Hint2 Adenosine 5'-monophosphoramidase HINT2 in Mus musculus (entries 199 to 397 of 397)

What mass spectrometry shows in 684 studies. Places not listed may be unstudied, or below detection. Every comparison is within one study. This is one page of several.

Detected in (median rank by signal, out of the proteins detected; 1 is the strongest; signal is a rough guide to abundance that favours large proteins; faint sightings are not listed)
- IMG microglial cells; no. 3200 of 7700 (2 studies, 3100 to 3400)
- hepatoma cells; no. 3400 of 8600 (1 study)
- pluripotent stem cells; no. 3100 of 7000 (1 study)
- embryonic fibroblasts; no. 3000 of 6500 (17 studies, middle half 2300 to 3900)
- cultured hippocampal neurons; no. 2500 of 4400 (1 study)
- primary neurons; no. 3600 of 9200 (1 study)
- fibroblasts; no. 3000 of 6400 (2 studies, 2300 to 3700)
- femur; no. 3000 of 6200 (1 study)
- spleen T cells; no. 2200 of 3300 (1 study)
- iKras PDAC cells; no. 2700 of 5100 (1 study)
- preMegE bone marrow progenitors; no. 2500 of 4200 (1 study)
- forearm bone; no. 3100 of 6400 (1 study)
- late 1-cell embryo; no. 2800 of 5200 (2 studies, 1900 to 3600)
- colon (Mus musculus with Citrobacter rodentium); no. 2600 of 4700 (1 study)
- B16 cells; no. 2900 of 5600 (1 study)
- pelvis; no. 3100 of 6100 (1 study)
- anterior presomitic mesoderm; no. 3400 of 7500 (1 study)
- preCFU-E bone marrow progenitors; no. 2600 of 4400 (1 study)
- paw skin; no. 3300 of 6900 (2 studies, 2700 to 3900)
- spinal cord stem cell cultures; no. 2800 of 4900 (1 study)
- CGR8 cells; no. 3100 of 6000 (1 study)
- BV-2 cells; no. 3600 of 8100 (1 study)
- activated B cells; no. 3500 of 7800 (2 studies, 2700 to 4400)
- pericytes; no. 2900 of 5000 (1 study)
- CD8+ T cells; no. 3400 of 6700 (8 studies, middle half 3000 to 3900)
- blood basophils; no. 2600 of 3700 (1 study)
- somites; no. 3700 of 7500 (1 study)
- cytotoxic T cells; no. 3400 of 6300 (4 studies, 3000 to 4500)
- liver endothelial cells; no. 2700 of 4100 (1 study)
- bone marrow monocytes; no. 2700 of 4100 (1 study)
- skin fibroblasts; no. 3100 of 5400 (1 study)
- T-cell blasts; no. 2800 of 4100 (1 study)
- posterior presomitic mesoderm; no. 3700 of 7400 (1 study)
- muscle stem cells; no. 3400 of 5900 (2 studies, 2200 to 4600)
- peritoneal mast cells; no. 3100 of 4700 (1 study)
- cultured microglia; no. 3800 of 7000 (1 study)
- spleen B cells; no. 3400 of 5300 (1 study)
- cortical astrocytes; no. 3700 of 6500 (1 study)
- lung fibroblasts; no. 4000 of 7100 (1 study)
- peritoneal exudate cells; no. 3300 of 4700 (1 study)
- retinal progenitor cells; no. 3300 of 4700 (1 study)
- blood progenitor cells; no. 4400 of 8300 (1 study)
- mast cells; no. 4000 of 6600 (1 study)
- immortalized macrophages; no. 3400 of 4900 (1 study)
- spinal cord neural stem cells; no. 3600 of 5400 (1 study)
- N9 microglia; no. 4000 of 6300 (1 study)
- Th2 cells; no. 4200 of 7100 (1 study)
- embryo head; no. 4500 of 7400 (1 study)
- lymph node T cells; no. 4400 of 7000 (1 study)
- MH22a cells; no. 4200 of 6300 (1 study)
- spinal cord macrophages; no. 5100 of 8400 (1 study)

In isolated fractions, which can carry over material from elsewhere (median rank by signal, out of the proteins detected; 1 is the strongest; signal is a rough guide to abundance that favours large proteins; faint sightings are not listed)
- kidney, nuclear extract; no. 35 of 7200 (1 study)
- liver, nuclear extract; no. 56 of 6500 (1 study)
- kidney, mitochondria; no. 160 of 1100 (2 studies, 140 to 170)
- kidney tubular epithelial cells, mitochondria; no. 180 of 1400 (1 study)
- lung, nuclear extract; no. 440 of 7400 (1 study)
- bone marrow, membranes; no. 480 of 8500 (1 study)
- liver, mitochondria; no. 230 of 1800 (8 studies, middle half 190 to 310)
- liver, extracellular matrix; no. 310 of 2800 (1 study)
- heart, mitochondria; no. 190 of 990 (12 studies, middle half 170 to 250)
- liver, cytoplasm; no. 540 of 6600 (1 study)
- brown adipose tissue, mitochondria; no. 240 of 1100 (6 studies, 200 to 450)
- skeletal muscle, mitochondria; no. 250 of 1000 (1 study)
- striatum, synaptic mitochondria; no. 260 of 1000 (1 study)
- small intestinal epithelial cells, membranes; no. 700 of 6400 (1 study)
- heart, decellularized extracellular matrix; no. 460 of 2600 (1 study)
- liver, extracellular vesicles; no. 370 of 1400 (1 study)
- hippocampus, synaptosomes; no. 830 of 6600 (2 studies, 540 to 1100)
- primary hepatocytes, insoluble fraction; no. 490 of 2200 (1 study)
- heart, membranes; no. 700 of 3800 (2 studies, 640 to 750)
- brain, mitochondria; no. 560 of 2400 (3 studies, 220 to 580)
- liver, membranes; no. 730 of 3500 (1 study)
- cerebral cortex, synaptosomes; no. 1200 of 8100 (1 study)
- synaptosomes; no. 750 of 3000 (1 study)
- GT1-7 cells, mitochondria; no. 900 of 3400 (1 study)
- cortical neuron soma, soma; no. 1200 of 5800 (1 study)
- brain microvessels, microvascular fragments; no. 1500 of 9100 (1 study)
- striatum, synaptosomes; no. 1500 of 7800 (1 study)
- cortical neuron neurites, neurites; no. 1300 of 4500 (1 study)
- cerebral cortex, synaptoneurosomes; no. 1400 of 5500 (2 studies, 670 to 2200)
- gonadal white adipocytes, culture medium; no. 1800 of 6900 (1 study)
- hippocampus, cytosol; no. 2200 of 7800 (1 study)

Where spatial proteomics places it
- mitochondrion; cortical neurons, liver, E14TG2a cells

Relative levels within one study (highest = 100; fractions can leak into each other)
- heart 100, kidney 78, liver 68, lung 59, down to spleen 39
- kidney 100, liver 89, brain 41
- kidney 100, lung 11, spleen 1, thymus 1
- microglia 100, BV-2 cells 38, cultured microglia 29
- kidney 100, liver 78, brain 24
- heart 100, kidney 98, liver 91, gonadal adipose tissue 32, down to bone marrow 5
- dorsal spinal cord 100, dorsal root ganglion 65, sciatic nerve 55, paw skin 19
- fractions of 4T1 cells: blebbisomes 100, 2800 g pellet 25, large extracellular vesicles 21, motile vesicles 21

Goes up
- secreted proteins in concentrated culture supernatant of mouse 9091 pancreatic cancer cells | trametinib plus nintedanib (7 days) vs untreated | 1.7× (n=3)
- primary B cells from mouse lymph nodes | MYCi361 vs untreated, both activated | 1.8× (n=3)
- biceps femoris muscle of young mice | voluntary wheel running vs sedentary, female mice at ZT4 | 1.8× (n=3)
- biceps femoris muscle of young mice | voluntary wheel running vs sedentary, female mice at ZT16 | 1.6× (n=3)
- blastocysts from C57BL/6J female x PWK/PhJ male mice, cultured in vitro from 8-cell embryos vs full-grown oocytes of C57BL/6J female mice | blastocyst vs full-grown oocyte | 2.3× (n=2)
- brain of C57BL/6J mice | 4 weeks vs 1 week of age | 3.2× (n=9)
- crude mitochondrial fraction from brown adipose tissue of adult mice | cold (6 °C) for 7 days vs thermoneutrality (30 °C) | 1.7× (n=3)
- brown adipose tissue of mice | 12 weeks high-fat diet vs chow diet, in wild type | 1.5× (n=4)
- CD8 T cells from spleen of mice | Ant2 knockout vs wild type | quantified only in Ant2 knockout (n=5)
- mouse embryonic fibroblasts and early iPSC colonies during reprogramming with Yamanaka factors | CYLD-deficient vs wild-type, day 3 of reprogramming | 1.6× (n=3)
- mouse embryonic fibroblasts and early iPSC colonies during reprogramming with Yamanaka factors | CYLD-deficient vs wild-type, day 4 of reprogramming | 1.5× (n=3)
- mouse EPP2 pancreatic cancer cells with doxycycline-induced Cas9 | Ctu1 knockout vs control, both with 50 nM rapamycin | 2× (n=5)
- mouse EPP2 pancreatic cancer cells with doxycycline-induced Cas9 | Elp3 knockout vs control, both with 50 nM rapamycin | 1.5× (n=5)
- mouse EPP2 pancreatic cancer cells with doxycycline-induced Cas9 | 50 nM rapamycin (40 h) vs DMSO in Ctu1 knockout cells | 2× (n=5)
- mouse EPP2 pancreatic cancer cells with doxycycline-induced Cas9 | 50 nM rapamycin (40 h) vs DMSO in Elp3 knockout cells | 1.9× (n=5)
- gastrocnemius muscle of adult male mice | COX10 knockout vs wild type | 2.1× (n=3)
- mini-gut organoids grown from mouse Lgr5+ intestinal stem cells in Matrigel | differentiated enterocyte-like state (Wnt inhibition with IWP-2) vs crypt-like state (Wnt stimulation with CHIR99021) | 2× (n=3)
- mini-gut organoids grown in Matrigel from mouse Lgr5+ intestinal stem cells | differentiated (Wnt inhibition, IWP-2) vs crypt-like (Wnt stimulation, CHIR99021) | 2× (n=3)
- kidney of C57BL/6J mice | 4 weeks vs 1 week of age | 3.8× (n=10)
- liver of male C57BL/6 mice | NPLC0393 vs no NPLC0393, both with CCl4 | 1.5× (n=3)
- liver tissue of adult male C57BL/6N mice on a high-fat diet | IMT vs vehicle, both on a high-fat diet | 1.6× (n=3)
- liver of C57BL/6J mice | 4 weeks vs 1 week of age | 1.6× (n=10)
- cultured primary mouse mast cells | IgE and IL-33 vs untreated | 1.7× (n=4)
- cultured primary mouse mast cells | IgE, IL-4 and IL-33 vs untreated | 1.7× (n=4)
- allograft tumors of mouse melanoma cells grown in C57BL/6 mice | Ndufs4 knockout vs non-targeting control | 1.6× (n=4)
- YFP-high sorted Purkinje neurons of mice | Mfn2 knockout vs control, at 8 weeks | 2.1× (n=3)
- quadriceps muscle of young mice | voluntary wheel running vs sedentary, female mice at ZT16 | 1.7× (n=3)
- subcutaneous white adipose tissue of male C57BL/6J mice | cold (5 °C) vs thermoneutral (30 °C), 3 weeks | 2.7× (n=5)
- superior mesenteric artery of 14-week-old mice | smooth muscle-specific LRP1 knockout vs wild type | 3× (n=4)
- testis of six-week-old male C57 mice | NHWD870 (4 mg/kg, 3 weeks) vs untreated | 1.4× (n=3)
- white adipose tissue of mice | 5% protein vs 20% protein diet, both high-carbohydrate, wild type | 2.3× (n=4)

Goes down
- 3T3-L1 adipocytes differentiated in culture | Lactobacillus reuteri lysate vs untreated, day 8 of differentiation | 1.7× (n=4)
- primary B cells from mouse lymph nodes | activated vs naive | 2.6× (n=3)
- CD19+ B cells sorted from lymph nodes of adult C57BL/6 mice | LPS and IL-4 (24 h) vs naive | 2.5× (n=3)
- splenic CD23+ B cells from mice, purified and stimulated in vitro | TLR9 ligand added vs none, in wild-type B cells stimulated with anti-IgM and anti-CD40 | 1.5× (n=4)
- splenic CD23+ B cells from mice, purified and stimulated in vitro | TLR9 ligand added vs none, in Rock1 knockout B cells stimulated with anti-IgM and anti-CD40 | 1.4× (n=4)
- B cells purified from lymph nodes of adult C57BL/6 mice | anti-IgM (40 h) vs naive | 1.9× (n=3)
- B cells purified from lymph nodes of adult C57BL/6 mice | anti-IgM + anti-CD40 (40 h) vs naive | 2.6× (n=3)
- B cells purified from lymph nodes of adult C57BL/6 mice | anti-IgM + anti-CD40 + IL-4 (40 h) vs naive | 2.3× (n=3)
- B cells purified from lymph nodes of adult C57BL/6 mice | anti-IgM + IL-4 (40 h) vs naive | 2× (n=3)
- cytoplasmic fraction of bone marrow cells from INR leukemic mice co-cultured with bone marrow endothelial cells | Compound 27 Elovl1 inhibitor (5 days) vs vehicle | 1.6× (n=3)
- membrane fraction of bone marrow cells from INR leukemic mice co-cultured with bone marrow endothelial cells | Compound 27 Elovl1 inhibitor (7 days) vs vehicle | 6× (n=3)
- C2C12 mouse myotubes | sorafenib vs DMSO | 2.6× (n=3)
- CD8+ T cells from wild-type mice | CD3/CD28 stimulation for 48 h vs not stimulated, Foxk1 knockout | 3.9× (n=4)
- FFPE colon tissue of mice | DSS colitis vs untreated | 2.1× (n=3)
- EpCAM+ colonic epithelial cells sorted from distal colon of C57BL/6 mice | wild-type C. rodentium-attached cells (6 dpi) vs uninfected | 1.9× (n=3)
- EpCAM+ colonic epithelial cells sorted from distal colon of C57BL/6 mice | CRM12 C. rodentium-attached cells (6 dpi) vs uninfected | 1.7× (n=3)
- in vitro activated cytotoxic T lymphocytes from mouse, maintained in IL-2 | Usp30 knockout vs wild type, IL-2 maintained | 3.9× (n=4)
- in vitro activated cytotoxic T lymphocytes from mouse, maintained in IL-2 | Usp30 knockout vs wild type, both restimulated with anti-CD3 for 4.5 h | 3.5× (n=4)
- in vitro activated cytotoxic T lymphocytes from mouse, maintained in IL-2 | Usp30 knockout vs wild type, both restimulated with anti-CD3 for 4.5 h plus cycloheximide | 5.3× (n=4)
- mouse embryonic stem cells (E14TG2a) differentiated towards epiblast-like cells | 48 h of epiblast-like cell induction vs untreated | 1.8× (n=4)
- mouse embryonic stem cells (E14TG2a) differentiated towards epiblast-like cells | 72 h of epiblast-like cell induction vs untreated | 1.8× (n=4)
- mouse E14Tg2a embryonic stem cells | serum/LIF steady state vs 2iL ground state | 1.7× (n=3)
- mouse E14Tg2a embryonic stem cells | 2iL to serum/LIF for 3 days vs 2iL | 2.2× (n=3)
- mouse E14Tg2a embryonic stem cells | 2iL to serum/LIF for 7 days vs 2iL | 2.1× (n=3)
- epiblast-like cells differentiated for 48 h from mouse J1 embryonic stem cells vs naive mouse J1 embryonic stem cells cultured in 2i/LIF | epiblast-like cells (48 h differentiation) vs naive embryonic stem cells, both wild type | 1.9× (n=3)
- epididymal visceral white adipose tissue of mice | 8 weeks high-fat diet vs 8 weeks regular chow | 2.7× (n=5)
- epididymal visceral white adipose tissue of mice | 4 weeks high-fat diet then 4 weeks chow vs 8 weeks regular chow | 4.6× (n=5)
- mouse embryonic stem cell-derived gastruloids | 48 h vs 0 h | 1.5× (n=3)
- mouse embryonic stem cell-derived gastruloids | 72 h vs 0 h | 1.8× (n=3)
- mouse embryonic stem cell-derived gastruloids | 96 h vs 0 h | 1.6× (n=3)
- mouse embryonic stem cell-derived gastruloids | 120 h vs 0 h | 1.7× (n=3)
- medium conditioned for 24 h by gonadal white adipose tissue adipocytes from high-fat-diet-fed mice | medium from Atg7 knockout adipocytes vs medium from wild type adipocytes, both on high-fat diet | 1.8× (n=4)
- neutrophils differentiated from mouse Hoxb8 cells for 4 days vs mouse Hoxb8 cell-derived progenitors, before differentiation | day 4 neutrophils vs day 0 progenitors, control cells | 1.8× (n=3)
- immortalized bone-marrow-derived macrophages from mice | Pam3CSK4 (100 ng/mL, 6 h) vs untreated | 2.8× (n=3)
- immortalized bone-marrow-derived macrophages from mice | Pam3CSK4 priming then transfected Kdo2-lipid A vs untreated | 2.6× (n=3)
- immortalized bone-marrow-derived macrophages from mice | Pam3CSK4 priming then transfected lipid IVa vs untreated | 4.3× (n=3)
- intestinal epithelial cells isolated from the colon of mice | wild-type Citrobacter rodentium infection vs uninfected | 1.6× (n=2)
- kidney of adult mice | unilateral ureteral obstruction vs sham operation | 6× (n=5)
- kidney of mice with hepatocyte-specific Uox deletion and control mice | liver-specific Uox knockout vs control | 1.5× (n=6)
- Lin-negative leukemia stem cells sorted from spleens of leukemic mice | Slc6a6 (TauT) knockout vs wild type | 1.8× (n=5)
- mitochondria isolated from liver of adult C3H/HeJ mice | DEN-induced tumor vs saline-treated liver | 1.6× (n=8)
- mitochondria isolated from liver of adult C3H/HeJ mice | DEN-induced tumor vs nontumor tissue of DEN-treated mice | 2× (n=9)
- liver of BALB/c nude mice | SEKI melanoma xenograft cachexia vs tumour-free controls, females | 1.4× (n=2)
- liver of male C57BL/6 mice | CCl4 vs olive oil control | 1.7× (n=3)
- liver of LAP-tTA/tetO-MYC mice | MYC-driven hepatocellular carcinoma (MYC on) vs normal liver (MYC off) | 3.1× (n=9)
- liver of adult C57BL/6 mice | NRF1 knockout vs control | 2× (n=12)
- liver of mice | advanced NASH (fibrotic) vs normal | 1.6× (n=8)
- cytoplasmic fraction of livers from 3-month-old C57BL/6 mice | hepatocyte-specific Atg7 knockout vs control | 1.6×
- lung of adult C57BL/6J mice | bleomycin (21 days) vs PBS, in wild type | 1.3× (n=3)
- mouse embryonic fibroblast (MEF) cells | osmotic stress (sucrose 450 mosm/L, 24 h) vs control medium, both Bpgm knockdown | 1.5× (n=5)
- mouse NIH-3T3 fibroblasts | valinomycin with oleic acid vs valinomycin alone | quantified only in Valinomycin (n=3)
- oocytes isolated from mouse ovaries | postnatal day 5 vs day 2 | 3.6× (n=6)
- oocytes isolated from mouse ovaries | postnatal day 21 vs day 15 | 2.1× (n=6)
- right ventricle of mice | Pkp2 conditional knockout vs control | 1.6× (n=5)
- right ventricle of adult mice | high-fat diet, L-NAME and chronic hypoxia vs standard chow diet | 1.7× (n=4)
- visceral white adipose tissue of adult male C57BL/6 mice | high-fat diet vs control diet | 1.6× (n=6)

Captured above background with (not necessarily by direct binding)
- antibody-guided proximity-labeling pull-downs from mouse RAW264.7 macrophage cells | SSBP1 antibody vs PABPC1 antibody | 3.3× (n=3)

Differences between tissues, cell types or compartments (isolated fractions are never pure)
- Mus musculus brain | pericentric heterochromatin vs whole nuclei, brain | quantified only in brain nuclei (n=3)
- Mus musculus | brain capillary fraction vs whole brain lysate | 1.9× higher (n=4)
- Mus musculus | isolated brain endothelial cells vs full brain tissue | 1.8× higher (n=4)
- Mus musculus | dorsal spinal cord vs dorsal root ganglia | 1.5× higher (n=6)
- Mus musculus mitochondria | heart vs skeletal muscle mitochondria, fed | 1.9× higher (n=5)
- Mus musculus | heart vs skeletal muscle | 1.7× higher (n=4)
- Mus musculus | kidney vs brain | 2.4× higher (n=2)
- Mus musculus | kidney vs brain | 4.1× higher (n=2)
- Mus musculus nuclear extract | kidney vs liver, ZT7 | 2.3× higher (n=3)
- Mus musculus | liver vs brain | 2.1× higher (n=2)
- Mus musculus liver | pericentric heterochromatin vs whole nuclei, liver | quantified only in liver nuclei (n=3)
- Mus musculus | liver vs brain | 3.2× higher (n=2)
- Mus musculus | lung vs kidney | 11× lower (n=3)
- Mus musculus nuclear extract | lung vs liver, ZT7 | 3.5× lower (n=3)
- Mus musculus nuclear extract | lung vs liver, ZT10 | 5.9× lower (n=3)
- Mus musculus | podocytes vs endothelial cells | 2× higher (n=5)
- Mus musculus | outer nuclear layer vs photoreceptor segments, in control mice | 12× lower (n=6)
- heart tissue of mice | right atrium vs right ventricle | 1.7× lower (n=3)
- Mus musculus | epithelial cell-enriched fraction vs whole jejunum tissue | 1.6× higher (n=9)

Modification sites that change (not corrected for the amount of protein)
- S52 phosphorylation (Q9D0S9): mouse Ba/F3 pro-B cells expressing JAK2 | JAK2 V617F vs wild-type JAK2, both untreated | quantified only in V617F untreated (n=4)